**TGGT1_210690 – ribosomal protein RPS6 in Toxoplasma gondii**

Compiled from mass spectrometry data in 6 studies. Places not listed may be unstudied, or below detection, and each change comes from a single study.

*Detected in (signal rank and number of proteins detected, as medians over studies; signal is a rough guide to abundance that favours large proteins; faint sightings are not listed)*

cultured cells [rank 87 of 2600 (1 study)]
tachyzoites [rank 120 of 4400 (3 studies, 62 to 230)]

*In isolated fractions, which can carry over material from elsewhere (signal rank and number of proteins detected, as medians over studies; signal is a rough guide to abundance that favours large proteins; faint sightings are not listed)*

tachyzoites, cytoskeleton [rank 40 of 980 (1 study)]

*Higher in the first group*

Toxoplasma gondii infection vs uninfected, in cultured human cells: quantified only in infected (n=6)

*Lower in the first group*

iron depletion (deferoxamine) vs control, in Toxoplasma gondii GT1 tachyzoites purified from infected human foreskin fibroblast cultures: 1.6x (n=3)